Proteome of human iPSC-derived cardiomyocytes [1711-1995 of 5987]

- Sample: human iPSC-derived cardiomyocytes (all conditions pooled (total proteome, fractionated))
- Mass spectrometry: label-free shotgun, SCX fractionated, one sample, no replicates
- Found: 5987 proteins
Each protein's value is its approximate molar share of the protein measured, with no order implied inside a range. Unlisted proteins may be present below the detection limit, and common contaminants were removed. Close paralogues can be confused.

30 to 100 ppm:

| symbol | name |
| --- | --- |
| AARS1 | Alanine--tRNA ligase, cytoplasmic |
| AASDHPPT | L-aminoadipate-semialdehyde dehydrogenase-phosphopantetheinyl transferase |
| ABCD3 | ATP-binding cassette sub-family D member 3 |
| ABCF1 | ATP-binding cassette sub-family F member 1 |
| ABHD12 | Lysophosphatidylserine lipase ABHD12 |
| ACBD3 | Golgi resident protein GCP60 |
| ACTR1B | Beta-centractin |
| ADAR | Double-stranded RNA-specific adenosine deaminase |
| ADARB1 | Double-stranded RNA-specific editase 1 |
| AFDN | Afadin |
| AHSA1 | Activator of 90 kDa heat shock protein ATPase homolog 1 |
| AKAP8L | A-kinase anchor protein 8-like |
| AMT | Aminomethyltransferase, mitochondrial |
| ANKRD1 | Ankyrin repeat domain-containing protein 1 |
| AP2A2 | AP-2 complex subunit alpha-2 |
| APEH | Acylamino-acid-releasing enzyme |
| ARF5 | ADP-ribosylation factor 5 |
| ARL6IP4 | ADP-ribosylation factor-like protein 6-interacting protein 4 |
| ARMCX2 | Armadillo repeat-containing X-linked protein 2 |
| ATP6V0D1 | V-type proton ATPase subunit d 1 |
| ATP6V1A | V-type proton ATPase catalytic subunit A |
| ATP6V1G1 | V-type proton ATPase subunit G 1 |
| AUH | Methylglutaconyl-CoA hydratase, mitochondrial |
| B3GNT7 | UDP-GlcNAc:betaGal beta-1,3-N-acetylglucosaminyltransferase 7 |
| BCAP29 | B-cell receptor-associated protein 29 |
| BCKDK | Branched-chain alpha-ketoacid dehydrogenase kinase |
| BDH1 | D-beta-hydroxybutyrate dehydrogenase, mitochondrial |
| BIRC3 | Baculoviral IAP repeat-containing protein 3 |
| BLMH | Bleomycin hydrolase |
| BLVRB | Flavin reductase (NADPH) |
| BPHL | Serine hydrolase BPHL |
| BRAP | BRCA1-associated protein |
| CARS2 | Probable cysteine--tRNA ligase, mitochondrial |
| CASP7 | Caspase-7 |
| CAST | Calpastatin |
| CCAR1 | Cell division cycle and apoptosis regulator protein 1 |
| CDK9 | Cyclin-dependent kinase 9 |
| CHLSN | Protein cholesin |
| CHMP6 | Charged multivesicular body protein 6 |
| CLNS1A | Methylosome subunit pICln |
| CLPTM1 | Putative lipid scramblase CLPTM1 |
| CLPX | ATP-dependent clpX-like chaperone, mitochondrial |
| CMAS | N-acylneuraminate cytidylyltransferase |
| CNBP | CCHC-type zinc finger nucleic acid binding protein |
| COL1A1 | Collagen alpha-1(I) chain |
| COL3A1 | Collagen alpha-1(III) chain |
| COMMD2 | COMM domain-containing protein 2 |
| COPS7B | COP9 signalosome complex subunit 7b |
| COQ5 | 2-methoxy-6-polyprenyl-1,4-benzoquinol methylase, mitochondrial |
| COQ7 | NADPH-dependent 3-demethoxyubiquinone 3-hydroxylase, mitochondrial |
| CTNNA2 | Catenin alpha-2 |
| CUL3 | Cullin-3 |
| CWC15 | Spliceosome-associated protein CWC15 homolog |
| CYP51A1 | Lanosterol 14-alpha demethylase |
| CZIB | CXXC motif containing zinc binding protein |
| DAG1 | Dystroglycan 1 |
| DCTN3 | Dynactin subunit 3 |
| DCTN6 | Dynactin subunit 6 |
| DDX19A | ATP-dependent RNA helicase DDX19A |
| DDX46 | Probable ATP-dependent RNA helicase DDX46 |
| DENR | Density-regulated protein |
| DHRS4 | Dehydrogenase/reductase SDR family member 4 |
| DKC1 | H/ACA ribonucleoprotein complex subunit DKC1 |
| DNAJC8 | DnaJ homolog subfamily C member 8 |
| DNAJC9 | DnaJ homolog subfamily C member 9 |
| DNM2 | Dynamin-2 |
| DUT | Deoxyuridine 5'-triphosphate nucleotidohydrolase, mitochondrial |
| DYNC1LI2 | Cytoplasmic dynein 1 light intermediate chain 2 |
| ECSIT | Evolutionarily conserved signaling intermediate in Toll pathway, mitochondrial |
| EDC4 | Enhancer of mRNA-decapping protein 4 |
| EEA1 | Early endosome antigen 1 |
| EIF2B2 | Translation initiation factor eIF2B subunit beta |
| EIF4G2 | Eukaryotic translation initiation factor 4 gamma 2 |
| ELP3 | Elongator complex protein 3 |
| EMC2 | ER membrane protein complex subunit 2 |
| EMC3 | ER membrane protein complex subunit 3 |
| EMC4 | ER membrane protein complex subunit 4 |
| EMC7 | Endoplasmic reticulum membrane protein complex subunit 7 |
| EMC8 | ER membrane protein complex subunit 8 |
| EPB42 | Protein 4.2 |
| ERBB2 | Receptor tyrosine-protein kinase erbB-2 |
| EXOC7 | Exocyst complex component 7 |
| F11R | Junctional adhesion molecule A |
| F13A1 | Coagulation factor XIII A chain |
| FAF2 | FAS-associated factor 2 |
| FBLL1 | RNA 2'-O-methyltransferase FBLL1 |
| FILIP1 | Filamin-A-interacting protein 1 |
| FKBP4 | Peptidyl-prolyl cis-trans isomerase FKBP4 |
| FLII | Protein flightless-1 homolog |
| FRMD3 | FERM domain-containing protein 3 |
| FUBP3 | Far upstream element-binding protein 3 |
| FXR2 | RNA-binding protein FXR2 |
| GJA1 | Gap junction alpha-1 protein |
| GLIPR2 | Golgi-associated plant pathogenesis-related protein 1 |
| GLOD4 | Glyoxalase domain-containing protein 4 |
| GLYR1 | Cytokine-like nuclear factor N-PAC |
| GMPS | GMP synthase [glutamine-hydrolyzing] |
| GNA11 | Guanine nucleotide-binding protein subunit alpha-11 |
| GNAQ | Guanine nucleotide-binding protein G(q) subunit alpha |
| GON7 | EKC/KEOPS complex subunit GON7 |
| GRB2 | Growth factor receptor-bound protein 2 |
| GSK3B | Glycogen synthase kinase-3 beta |
| GSPT1 | Eukaryotic peptide chain release factor GTP-binding subunit ERF3A |
| GSTZ1 | Maleylacetoacetate isomerase |
| GTPBP4 | GTP-binding protein 4 |
| GYPC | Glycophorin-C |
| H0YC42 | Tumor protein D52 |
| HAT1 | Histone acetyltransferase type B catalytic subunit |
| HDLBP | Vigilin |
| HM13 | Signal peptide peptidase |
| HMGCS1 | Hydroxymethylglutaryl-CoA synthase, cytoplasmic |
| HMGN5 | High mobility group nucleosome-binding domain-containing protein 5 |
| HNRNPLL | Heterogeneous nuclear ribonucleoprotein L-like |
| HOMER1 | Homer protein homolog 1 |
| HTRA2 | Serine protease HTRA2, mitochondrial |
| IBA57 | Iron-sulfur cluster assembly factor IBA57, mitochondrial |
| ISCA2 | Iron-sulfur cluster assembly 2 homolog, mitochondrial |
| JPT2 | Jupiter microtubule associated homolog 2 |
| KATNB1 | Katanin p80 WD40 repeat-containing subunit B1 |
| KCTD12 | BTB/POZ domain-containing protein KCTD12 |
| KDELR2/KDELR1 | ER lumen protein-retaining receptor 2 |
| LACTB | Serine beta-lactamase-like protein LACTB, mitochondrial |
| LAMTOR3 | Ragulator complex protein LAMTOR3 |
| LEMD2 | LEM domain-containing protein 2 |
| LGALS1 | Galectin-1 |
| LMAN2L | VIP36-like protein |
| LMOD1 | Leiomodin-1 |
| LRRCC1 | Leucine-rich repeat and coiled-coil domain-containing protein 1 |
| LTA4H | Leukotriene A-4 hydrolase |
| MAGT1 | Dolichyl-diphosphooligosaccharide--protein glycosyltransferase subunit MAGT1 |
| MAIP1 | m-AAA protease-interacting protein 1, mitochondrial |
| MAPK14 | Mitogen-activated protein kinase 14 |
| MAPRE2 | Microtubule-associated protein RP/EB family member 2 |
| MAPRE3 | Microtubule-associated protein RP/EB family member 3 |
| MARCKSL1 | MARCKS-related protein |
| MBD3 | Methyl-CpG-binding domain protein 3 |
| MCM2 | DNA replication licensing factor MCM2 |
| MCU | Calcium uniporter protein, mitochondrial |
| MDK | Midkine |
| MECR | Enoyl-[acyl-carrier-protein] reductase, mitochondrial |
| MFF | Mitochondrial fission factor |
| MLLT11 | Protein AF1q |
| MLYCD | Malonyl-CoA decarboxylase, mitochondrial |
| MRPL18 | Large ribosomal subunit protein uL18m |
| MRPL20 | Large ribosomal subunit protein bL20m |
| MRPL3 | Large ribosomal subunit protein uL3m |
| MRPL42 | Large ribosomal subunit protein mL42 |
| MRPS10 | Small ribosomal subunit protein uS10m |
| MRPS5 | Small ribosomal subunit protein uS5m |
| MSRB2 | Methionine-R-sulfoxide reductase B2, mitochondrial |
| MTFP1 | Mitochondrial fission process protein 1 |
| MTX1 | Metaxin-1 |
| MYG1 | MYG1 exonuclease |
| MYLK3 | Myosin light chain kinase 3 |
| MYO18B | Unconventional myosin-XVIIIb |
| MYZAP | Myocardial zonula adherens protein |
| NAA10 | N-alpha-acetyltransferase 10 |
| NAE1 | NEDD8-activating enzyme E1 regulatory subunit |
| NAV1 | Neuron navigator 1 |
| NCBP2 | Nuclear cap-binding protein subunit 2 |
| NCOA5 | Nuclear receptor coactivator 5 |
| NEDD8-MDP1 | Magnesium-dependent phosphatase 1 |
| NEK7 | Serine/threonine-protein kinase Nek7 |
| NFS1 | Cysteine desulfurase |
| NIT1 | Deaminated glutathione amidase |
| NME1 | Nucleoside diphosphate kinase A |
| NMNAT1 | Nicotinamide/nicotinic acid mononucleotide adenylyltransferase 1 |
| NOLC1 | Nucleolar and coiled-body phosphoprotein 1 |
| NOMO2/NOMO3 | BOS complex subunit NOMO2 |
| NPC2 | NPC intracellular cholesterol transporter 2 |
| NPLOC4 | Nuclear protein localization protein 4 homolog |
| NRBP1 | Nuclear receptor-binding protein |
| NT5DC2 | 5'-nucleotidase domain-containing protein 2 |
| OXA1L | Mitochondrial inner membrane protein OXA1L |
| P4HA2 | Prolyl 4-hydroxylase subunit alpha-2 |
| PAK2 | Serine/threonine-protein kinase PAK 2 |
| PAM | Peptidyl-glycine alpha-amidating monooxygenase |
| PAWR | PRKC apoptosis WT1 regulator protein |
| PCK2 | Phosphoenolpyruvate carboxykinase [GTP], mitochondrial |
| PCNP | PEST proteolytic signal-containing nuclear protein |
| PDCD10 | Programmed cell death protein 10 |
| PDPR | Pyruvate dehydrogenase phosphatase regulatory subunit, mitochondrial |
| PDZD11 | PDZ domain-containing protein 11 |
| PEF1 | Peflin |
| PELP1 | Proline-, glutamic acid- and leucine-rich protein 1 |
| PEPD | Xaa-Pro dipeptidase |
| PFKL | ATP-dependent 6-phosphofructokinase, liver type |
| PIGU | GPI-anchor transamidase component PIGU |
| PIN4 | Peptidyl-prolyl cis-trans isomerase NIMA-interacting 4 |
| POLDIP3 | Polymerase delta-interacting protein 3 |
| POLR2C | DNA-directed RNA polymerase II subunit RPB3 |
| PPP1R2/PPP1R2B | Protein phosphatase inhibitor 2 |
| PPP2R5A | Serine/threonine-protein phosphatase 2A 56 kDa regulatory subunit alpha isoform |
| PRCP | Lysosomal Pro-X carboxypeptidase |
| PRIM2 | DNA primase large subunit |
| PRPF31 | U4/U6 small nuclear ribonucleoprotein Prp31 |
| PRPS1 | Ribose-phosphate pyrophosphokinase 1 |
| PTBP2 | Polypyrimidine tract-binding protein 2 |
| PTGR1 | Prostaglandin reductase 1 |
| PTPN12 | Tyrosine-protein phosphatase non-receptor type 12 |
| Q9UF83 | Uncharacterized protein DKFZp434B061 |
| RAB35 | Ras-related protein Rab-35 |
| RAE1 | mRNA export factor RAE1 |
| RANBP3 | Ran-binding protein 3 |
| RAP2C | Ras-related protein Rap-2c |
| RBM12 | RNA-binding protein 12 |
| RDH11 | Retinol dehydrogenase 11 |
| RDH13 | Retinol dehydrogenase 13 |
| REEP6 | Receptor expression-enhancing protein 6 |
| RHOBTB3 | Rho-related BTB domain-containing protein 3 |
| RHOT2 | Mitochondrial Rho GTPase 2 |
| RPF2 | Ribosome production factor 2 homolog |
| RRAS2 | Ras-related protein R-Ras2 |
| RTN1 | Reticulon-1 |
| RTN2 | Reticulon-2 |
| RUSF1 | RUS family member 1 |
| S100A16 | Protein S100-A16 |
| SAE1 | SUMO-activating enzyme subunit 1 |
| SAP18 | Histone deacetylase complex subunit SAP18 |
| SBDS | Ribosome maturation protein SBDS |
| SCAMP2 | Secretory carrier-associated membrane protein 2 |
| SDCBP | Syntenin-1 |
| SDR39U1 | Epimerase family protein SDR39U1 |
| SEC31A | Protein transport protein Sec31A |
| SEPTIN5 | Septin-5 |
| SERPINB11 | Serpin B11 |
| SERPINB6 | Serpin B6 |
| SGPL1 | Sphingosine-1-phosphate lyase 1 |
| SH3BGRL3 | SH3 domain-binding glutamic acid-rich-like protein 3 |
| SH3GL1 | Endophilin-A2 |
| SIGMAR1 | Sigma non-opioid intracellular receptor 1 |
| SMARCA4 | SWI/SNF-related matrix-associated actin-dependent regulator of chromatin subfamily A member 4 |
| SMARCD3 | SWI/SNF-related matrix-associated actin-dependent regulator of chromatin subfamily D member 3 |
| SMC1A | Structural maintenance of chromosomes protein 1A |
| SMC3 | Structural maintenance of chromosomes protein 3 |
| SMU1 | WD40 repeat-containing protein SMU1 |
| SNX2 | Sorting nexin-2 |
| SORD | Sorbitol dehydrogenase |
| SRPRA | Signal recognition particle receptor subunit alpha |
| SRSF9 | Serine/arginine-rich splicing factor 9 |
| SSRP1 | FACT complex subunit SSRP1 |
| STAM | Signal transducing adapter molecule 1 |
| STAT1 | Signal transducer and activator of transcription 1-alpha/beta |
| STAU1 | Double-stranded RNA-binding protein Staufen homolog 1 |
| STT3B | Dolichyl-diphosphooligosaccharide--protein glycosyltransferase subunit STT3B |
| SUMO1 | Small ubiquitin-related modifier 1 |
| SUN2 | SUN domain-containing protein 2 |
| SUPT16H | FACT complex subunit SPT16 |
| SYMPK | Symplekin |
| TARS2 | Threonine--tRNA ligase, mitochondrial |
| TBCB | Tubulin-folding cofactor B |
| TBRG4 | FAST kinase domain-containing protein 4 |
| TCEA1 | Transcription elongation factor A protein 1 |
| TCERG1 | Transcription elongation regulator 1 |
| TEX10 | Testis-expressed protein 10 |
| THYN1 | Thymocyte nuclear protein 1 |
| TIAL1 | Nucleolysin TIAR |
| TIPRL | TIP41-like protein |
| TMBIM6 | Bax inhibitor 1 |
| TMEM167A | Protein kish-A |
| TMEM33 | Transmembrane protein 33 |
| TOMM6 | Mitochondrial import receptor subunit TOM6 homolog |
| TRIM2 | Tripartite motif-containing protein 2 |
| TRIM39 | E3 ubiquitin-protein ligase TRIM39 |
| TRIOBP | TRIO and F-actin-binding protein |
| TSC22D2 | TSC22 domain family protein 2 |
| TSG101 | Tumor susceptibility gene 101 protein |
| TUBB3 | Tubulin beta-3 chain |
| TXNRD1 | Thioredoxin reductase 1, cytoplasmic |
| UBA2 | SUMO-activating enzyme subunit 2 |
| UBA3 | NEDD8-activating enzyme E1 catalytic subunit |
| UBE2K | Ubiquitin-conjugating enzyme E2 K |
| UBTF | Nucleolar transcription factor 1 |
| UFC1 | Ubiquitin-fold modifier-conjugating enzyme 1 |
| UROD | Uroporphyrinogen decarboxylase |
| UTRN | Utrophin |
| VKORC1L1 | Vitamin K epoxide reductase complex subunit 1-like protein 1 |
| VPS28 | Vacuolar protein sorting-associated protein 28 homolog |
| VPS29 | Vacuolar protein sorting-associated protein 29 |
| WBP2 | WW domain binding protein 2 |
| WDR45B | WD repeat domain phosphoinositide-interacting protein 3 |
| XPO7 | Exportin-7 |
| YARS2 | Tyrosine--tRNA ligase, mitochondrial |
| YBEY | Endoribonuclease YbeY |
| ZMPSTE24 | CAAX prenyl protease 1 homolog |